Protein Wnt-10a (WNT10A) in Homo sapiens

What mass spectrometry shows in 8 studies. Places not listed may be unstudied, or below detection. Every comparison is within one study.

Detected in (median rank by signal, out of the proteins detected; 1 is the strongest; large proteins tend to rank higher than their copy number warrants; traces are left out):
- lens capsule | no. 80 of 680 (2 studies, 54 to 100)
- anterior lens capsule | no. 2900 of 5500 (1 study)
- JJN-3 cells | no. 4000 of 8400 (1 study)
- MM.1S cells | no. 5600 of 8300 (1 study)

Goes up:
- human A431 epidermoid carcinoma cells; gefitinib (24 h) vs untreated, both with control siRNA: 1.4× (n=3)
- human A431 epidermoid carcinoma cells; gefitinib (48 h) vs untreated, both with control siRNA: 1.4× (n=3)
- culture medium of human HaCaT keratinocytes; V8 protease (24 h) vs vehicle control: 5.3× (n=5)

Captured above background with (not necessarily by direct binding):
- anti-FLAG pull-downs from human HaCaT keratinocytes expressing FLAG-tagged dengue virus envelope protein; wild-type envelope pull-down vs control pull-down: quantified only in HaCaT WT E (n=3)